## Art3 Ecto-ADP-ribosyltransferase 3 in Mus musculus

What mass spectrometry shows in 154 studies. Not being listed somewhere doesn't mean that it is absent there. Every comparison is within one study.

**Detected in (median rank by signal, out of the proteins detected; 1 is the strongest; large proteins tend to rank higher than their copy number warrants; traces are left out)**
* peripheral nerve [rank 180 of 2900 (1 study)]
* gonadal white adipose tissue [rank 140 of 1000 (1 study)]
* testis [rank 450 of 5500 (8 studies, middle half 300 to 1100)]
* subcutaneous adipose tissue [rank 530 of 6200 (2 studies, 320 to 740)]
* heart infarct border zone [rank 430 of 2900 (1 study)]
* sperm [rank 560 of 4200 (3 studies, 510 to 890)]
* right ventricle [rank 630 of 4800 (4 studies, 320 to 1100)]
* sciatic nerve [rank 680 of 5500 (6 studies, 190 to 1300)]
* left atrium [rank 680 of 5300 (2 studies)]
* right atrium [rank 760 of 5500 (2 studies, 700 to 820)]
* visceral adipose tissue [rank 870 of 6300 (2 studies, 480 to 1300)]
* gonadal adipose tissue [rank 880 of 6400 (1 study)]
* subcutaneous white adipose tissue [rank 860 of 6100 (3 studies, 400 to 930)]
* left ventricle [rank 780 of 4700 (6 studies, 180 to 1200)]
* heart [rank 690 of 3400 (36 studies, middle half 590 to 830)]
* extensor digitorum longus muscle [rank 720 of 3400 (2 studies, 510 to 930)]
* epididymal white adipose tissue [rank 880 of 4800 (5 studies, 270 to 1600)]
* quadriceps muscle [rank 740 of 3100 (3 studies, 490 to 910)]
* dorsal root ganglion [rank 1200 of 7900 (3 studies, 900 to 1300)]
* gastrocnemius muscle [rank 800 of 3100 (6 studies, 550 to 1200)]
* triceps brachii muscle [rank 640 of 2000 (1 study)]
* tibialis anterior muscle [rank 650 of 2000 (3 studies, 580 to 940)]
* cerebrospinal fluid [rank 640 of 1900 (4 studies, 590 to 890)]
* heart left ventricle [rank 840 of 2900 (5 studies, 410 to 1100)]
* adipose tissue [rank 1300 of 6500 (1 study)]
* soleus muscle [rank 1200 of 4500 (6 studies, 950 to 1300)]
* muscle [rank 1000 of 3500 (2 studies, 1000 to 1100)]
* round spermatids [rank 1400 of 6100 (2 studies)]
* skeletal muscle [rank 1000 of 3200 (16 studies, middle half 810 to 1100)]
* rectus femoris muscle [rank 980 of 2700 (1 study)]
* diaphragm [rank 1500 of 6100 (1 study)]
* brown adipose tissue [rank 1300 of 4500 (10 studies, middle half 1200 to 1500)]
* aortic root [rank 990 of 2400 (1 study)]
* muscle-tendon junction [rank 1300 of 3400 (1 study)]
* gonadal white adipocytes [rank 2100 of 7600 (1 study)]
* tendon [rank 1500 of 3600 (1 study)]
* flexor digitorum brevis muscle [rank 1100 of 1700 (1 study)]
* cardiomyocytes [rank 2100 of 5800 (2 studies, 670 to 3500)]
* stomach [rank 2600 of 7700 (3 studies, 2500 to 5000)]
* superior mesenteric artery [rank 1500 of 2400 (1 study)]
* thoracic aorta [rank 2800 of 7900 (1 study)]
* aorta [rank 2200 of 4400 (3 studies, 1300 to 2500)]
* colon [rank 2700 of 6100 (4 studies, 1700 to 5400)]
* lung [rank 3000 of 6300 (11 studies, middle half 2500 to 3100)]
* jejunum [rank 3400 of 7600 (2 studies, 1800 to 5100)]
* lung tumor [rank 3300 of 5500 (1 study)]
* large intestine [rank 3800 of 7300 (1 study)]
* small intestine [rank 3600 of 6900 (1 study)]
* mammary xenograft tumor (Homo sapiens with Mus musculus) [rank 4400 of 8100 (1 study)]
* intestine [rank 4300 of 7800 (2 studies, 4200 to 4500)]

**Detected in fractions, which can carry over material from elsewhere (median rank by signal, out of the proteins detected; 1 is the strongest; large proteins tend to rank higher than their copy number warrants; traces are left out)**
* Renca cells, extracellular vesicles [rank 160 of 840 (1 study)]
* urinary bladder, integral membranes [rank 260 of 1800 (1 study)]
* skeletal muscle, integral membranes [rank 240 of 1100 (1 study)]
* heart, membranes [rank 450 of 3800 (2 studies, 350 to 550)]
* heart, integral membranes [rank 280 of 1100 (1 study)]
* sciatic nerve, myelin [rank 290 of 1000 (1 study)]
* gastrocnemius muscle, soluble fraction [rank 640 of 4300 (1 study)]
* heart, mitochondria [rank 440 of 2000 (1 study)]
* adipocytes, extracellular vesicles [rank 430 of 1800 (1 study)]
* skeletal muscle, soluble fraction [rank 680 of 3100 (1 study)]
* heart left ventricle, soluble fraction [rank 1300 of 5500 (1 study)]
* lung, nuclear extract [rank 1800 of 7400 (1 study)]

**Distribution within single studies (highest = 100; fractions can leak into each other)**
* gonadal adipose tissue 100, subcutaneous white adipose tissue 90, heart 67, skeletal muscle 36, down to lung 8
* sciatic nerve 100, dorsal root ganglion 71, paw skin 8, dorsal spinal cord 5

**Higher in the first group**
* high-fat diet-induced obesity vs chow-fed control, in inguinal white adipose tissue of adult male C57BL/6J mice: 1.9× (n=5)
* zygotene vs leptotene spermatocytes, in sorted male germ cells from mouse testis: 16× (n=3)
* proximal tubule megalin deletion vs Cre-negative control, before cardiac arrest and CPR, in 24 h urine collections from adult LRP2(fl/fl);apoE-Cre mice: 8.1× (n=2)

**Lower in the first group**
* obese vs lean mice, ultracentrifugation-isolated AdEVs, in adipocyte-derived extracellular vesicles from epididymal white adipose tissue of male C57BL/6J mice, isolated by ultracentrifugation: 2.4× (n=4)
* obese vs lean mice, SEC-isolated AdEVs, in adipocyte-derived extracellular vesicles from epididymal white adipose tissue of male C57BL/6J mice, isolated by size-exclusion chromatography: 6× (n=4)
* 12 weeks high-fat diet vs chow diet, in wild type, in brown adipose tissue of mice: 1.4× (n=4)
* DSS colitis day 80 vs healthy, in decellularized extracellular matrix of colon from mice: 2× (n=5)
* Hpb infection (day 14) vs naive, in mast cell ST2 cKO mice, in duodenum of adult MCPT5Cre x ST2f/f mast cell ST2 conditional knockout mice: 2.8× (n=4)
* 8 weeks high-fat diet vs 8 weeks regular chow, in epididymal visceral white adipose tissue of mice: 6.2× (n=5)
* 4 weeks high-fat diet then 4 weeks chow vs 8 weeks regular chow, in epididymal visceral white adipose tissue of mice: 7.8× (n=5)
* medium from Atg7 knockout adipocytes vs medium from wild type adipocytes, both on high-fat diet, in medium conditioned for 24 h by gonadal white adipose tissue adipocytes from high-fat-diet-fed mice: 6.1× (n=4)
* Bud23 knockout (Mck-Cre) vs Cre-negative littermate control, in hearts of 26-day-old Bud23 fl/fl mice: 1.6× (n=3)
* heterozygous Chchd10 mutant knock-in vs wild type, in heart tissue of mice: 1.9× (n=4)
* cardiac-specific Cox10 knockout vs wild type, in heart of young mice: 2.2× (n=5)
* transverse aortic constriction (7 days) vs sham surgery (7 days), in heart tissue of adult mice: 1.5× (n=4)
* Taz knockout vs wild type, both on regular chow, in heart of mice fed regular chow or nicotinamide riboside chow: 1.9× (n=6)
* desmin knock-out vs wild type, in left ventricular cardiac tissue of six-month-old mice: 1.6× (n=5)
* cardiomyocyte Rhot1/2 knockout vs control, at 4 weeks of age, in left ventricular heart tissue of mice with cardiomyocyte-selective Rhot1/2 deletion or controls: 1.4× (n=6)
* bleomycin-induced fibrosis at day 28 vs healthy day 0, in lung tissue of mice: 1.6× (n=4)
* Pkp2 conditional knockout vs control, in right ventricle of mice: 1.4× (n=5)
* high-fat diet, L-NAME and chronic hypoxia vs standard chow diet, in right ventricle of adult mice: 1.6× (n=4)
* chronic hypoxia vs standard chow diet (normoxia), in right ventricle of adult mice: 1.8× (n=4)
* spared nerve injury vs sham surgery, 14 days after, in sciatic nerve of 4-week-old male mice: 1.7× (n=6)
* cold (5 °C) vs thermoneutral (30 °C), 3 weeks, in subcutaneous white adipose tissue of male C57BL/6J mice: 1.5× (n=5)
* smooth muscle-specific LRP1 knockout vs wild type, in superior mesenteric artery of 14-week-old mice: 1.5× (n=4)
* human aromatase overexpression (AROM+) vs wild type, in testis of 11-month-old male mice: 2× (n=3)
* Mov10l1 conditional knockout vs littermate control, in testes of adult mice: 1.9× (n=5)
* NHWD870 (4 mg/kg, 3 weeks) vs untreated, in testis of six-week-old male C57 mice: 1.6× (n=3)
* exercise training vs sedentary, in triceps muscle of mice: 1.8× (n=5)
* high-fat diet vs control diet, in visceral white adipose tissue of adult male C57BL/6 mice: 2.6× (n=6)

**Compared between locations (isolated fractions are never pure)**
* distal vs proximal colon epithelium, in Mus musculus: 1.9× higher (n=4)
* dorsal spinal cord vs dorsal root ganglia, in Mus musculus: 13× lower (n=6)
* lung vs liver, ZT7, in Mus musculus nuclear extract: 21× higher (n=3)
* lung vs liver, ZT10, in Mus musculus nuclear extract: 13× higher (n=3)